**recA (Protein RecA) in Clostridioides difficile [Q18BJ4]**

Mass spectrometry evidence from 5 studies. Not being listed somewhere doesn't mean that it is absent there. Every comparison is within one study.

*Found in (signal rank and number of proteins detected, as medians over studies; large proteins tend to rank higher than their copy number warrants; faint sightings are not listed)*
spores; rank 160 of 1100 (1 study)
cultured cells (Clostridioides difficile with Agathobacter rectalis); rank 360 of 1700 (1 study)
cultured cells; rank 440 of 1600 (3 studies, 380 to 550)

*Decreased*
Clostridioides difficile ATCC 9689 cells grown in RCM medium in a transwell bottom chamber; co-culture with Bifidobacterium longum (separated by transwell membrane, 10 h) vs monoculture: 1.6x (n=4)